Zmiz2, Zinc finger MIZ domain-containing protein 2, Mus musculus

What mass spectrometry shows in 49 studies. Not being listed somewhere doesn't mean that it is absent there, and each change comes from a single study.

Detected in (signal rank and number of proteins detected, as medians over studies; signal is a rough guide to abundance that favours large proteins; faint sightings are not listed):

pluripotent stem cells: #2900 of 7000 (1 study)
inhibitory forebrain neurons: #2300 of 3800 (1 study)
nucleus accumbens: #2800 of 5400 (1 study)
γδT17 cells: #3000 of 6100 (1 study)
T-cell blasts: #2600 of 4100 (1 study)
CD8+ T cells: #3500 of 7100 (3 studies, 2400 to 4300)
midbrain: #3000 of 5100 (1 study)
immortalized bone marrow-derived macrophages: #3000 of 5100 (1 study)
Ba/F3 cells: #3300 of 5700 (1 study)
cortex: #3500 of 6700 (1 study)
hippocampus: #3700 of 6800 (1 study)
embryonic cerebral cortex: #3300 of 5300 (1 study)
Th2 cells: #3900 of 7100 (1 study)
cerebral cortex: #4000 of 7000 (2 studies, 3800 to 4100)
activated splenocytes: #3400 of 5000 (1 study)
embryonic stem cells: #3900 of 6400 (5 studies, 2700 to 4700)
activated B cells: #4300 of 7800 (2 studies, 3900 to 4700)
striatum: #4100 of 7000 (2 studies, 2800 to 5400)
hippocampal neurons: #4400 of 8000 (1 study)
NIH-3T3 cells: #4300 of 6800 (1 study)
liver: #4500 of 7200 (3 studies, 3400 to 5500)
blood myeloid cells: #4200 of 6000 (1 study)
B cells: #4200 of 6000 (1 study)
forearm bone: #4400 of 6400 (1 study)
spleen: #5300 of 8800 (2 studies, 4700 to 5900)
spermatogonia: #4900 of 7300 (1 study)
brain: #5100 of 7400 (1 study)
thalamus: #6000 of 8800 (1 study)

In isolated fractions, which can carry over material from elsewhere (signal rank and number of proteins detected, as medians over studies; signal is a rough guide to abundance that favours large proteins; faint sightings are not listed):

embryonic stem cells, chromatin: #1200 of 7900 (1 study)

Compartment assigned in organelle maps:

cytoplasm (UniProt gives nucleus): liver

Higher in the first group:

CD3/CD28 activation for 48 h vs non-stimulated, empty vector, in primary CD4+ T cells from mice transduced with an empty vector: 1.5-fold (n=4)
day 3 vs day 0 of reprogramming, wild-type, in mouse embryonic fibroblasts and early iPSC colonies during reprogramming with Yamanaka factors: 3.3-fold (n=3)
LPS (24 h) vs untreated, in wild type cells, in immortalized adult-derived mouse microglial (IMG) cells: 1.9-fold (n=3)
hepatocyte Tsc1 knockout with RagA GTP vs wild type, in livers of adult female mice after 24 h fasting: 1.4-fold (n=4)
hepatocyte-specific Atg7 knockout vs control, in cytoplasmic fraction of livers from 3-month-old C57BL/6 mice: 50-fold
round spermatids vs late diplotene spermatocytes, in sorted male germ cells from mouse testis: 1.7-fold (n=3)
cold (5 °C) vs thermoneutral (30 °C), 3 weeks, in subcutaneous white adipose tissue of male C57BL/6J mice: 2.7-fold (n=5)

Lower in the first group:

activated vs naive, in primary B cells from mouse lymph nodes: 2-fold (n=3)
TLR9 ligand added vs none, in Rock1 knockout B cells stimulated with anti-IgM and anti-CD40, in splenic CD23+ B cells from mice, purified and stimulated in vitro: 1.4-fold (n=4)
CYLD-deficient vs wild-type, day 3 of reprogramming, in mouse embryonic fibroblasts and early iPSC colonies during reprogramming with Yamanaka factors: 2.9-fold (n=3)
CYLD-deficient vs wild-type, day 4 of reprogramming, in mouse embryonic fibroblasts and early iPSC colonies during reprogramming with Yamanaka factors: 1.8-fold (n=3)
Slc6a6 (TauT) knockout vs wild type, in Lin-negative leukemia stem cells sorted from spleens of leukemic mice: 1.7-fold (n=5)
bleomycin (21 days) vs PBS, in wild type, in lung of adult C57BL/6J mice: 1.4-fold (n=3)
IgE and IL-4 vs untreated, in cultured primary mouse mast cells: 1.8-fold (n=4)
postnatal day 10 vs day 5, in oocytes isolated from mouse ovaries: quantified only in P5 (n=6)
early diplotene vs late pachytene spermatocytes, in sorted male germ cells from mouse testis: 2.2-fold (n=3)

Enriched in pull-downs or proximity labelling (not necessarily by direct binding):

biotin-labelled p300 proximity pull-down vs no-biotin control, in streptavidin pull-downs from mouse embryonic stem cells expressing a p300 proximity-labelling fusion: quantified only in Plus biotin (n=6)
biotin-labelled p300 proximity pull-down vs no-biotin control, in streptavidin pull-downs from mouse gastruloids expressing a p300 proximity-labelling fusion: 4.5-fold (n=3)

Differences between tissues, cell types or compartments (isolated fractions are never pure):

TIS vs parental cell lysate, in Mus musculus T-cell blasts: 3.5-fold higher (n=3)
exosomes vs parental cell lysate, in Mus musculus T-cell blasts: 7.7-fold higher (n=3)
TIS vs parental cell lysate, in Mus musculus T-cell blasts: 11-fold higher (n=3)

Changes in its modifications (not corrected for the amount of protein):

S395 phosphorylation (Q8CIE2): insulin (100 nM, 10 min) vs no insulin, in control cells, in mouse 3T3-L1 adipocytes differentiated in culture: 7.2-fold higher (n=6)
S395 phosphorylation (Q8CIE2): insulin (100 nM, 10 min) vs no insulin, in dexamethasone-treated cells, in mouse 3T3-L1 adipocytes differentiated in culture: 8.3-fold higher (n=4)
S395 phosphorylation (Q8CIE2): insulin (100 nM, 10 min) vs no insulin, in TNF-treated cells, in mouse 3T3-L1 adipocytes differentiated in culture: 4.9-fold higher (n=4)
S395 phosphorylation (Q8CIE2): insulin (100 nM, 10 min) vs no insulin, in MPQ-treated cells, in mouse 3T3-L1 adipocytes differentiated in culture: 10-fold higher (n=4); this study has 4 more such comparisons
S395 phosphorylation (Q8CIE2): Ybx1 shRNA knockdown vs non-targeting shRNA, in mouse Ba/F3 pro-B cells expressing JAK2 V617F: 2.3-fold lower (n=4)